# Chaetomium thermophilum CTHT_0047160 – Putative guanine nucleotide-binding protein

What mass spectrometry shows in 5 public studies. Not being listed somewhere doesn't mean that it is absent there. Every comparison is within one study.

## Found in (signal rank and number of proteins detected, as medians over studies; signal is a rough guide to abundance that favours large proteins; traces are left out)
  cultured cells: #130 of 5000 (1 study)
  mycelium: #190 of 3700 (1 study)

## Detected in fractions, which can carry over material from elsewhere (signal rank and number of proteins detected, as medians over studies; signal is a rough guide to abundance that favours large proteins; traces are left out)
  cultured cells, high-molecular-weight SEC fractions: #73 of 3000 (1 study)

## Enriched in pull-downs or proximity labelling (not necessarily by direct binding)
  IgG-Sepharose TAP pull-outs from mycelium of Chaetomium thermophilum; Naa15 pull-down vs untagged wild-type control: 3.7× (n=3)
  ribosome-pellet fraction of anti-FLAG pull-downs from Chaetomium thermophilum membranes; SND3-TwinStrep/CCDC47-FLAG pull-down vs wild-type control pull-down, both in the ribosome-pellet fraction: 2.2× (n=4)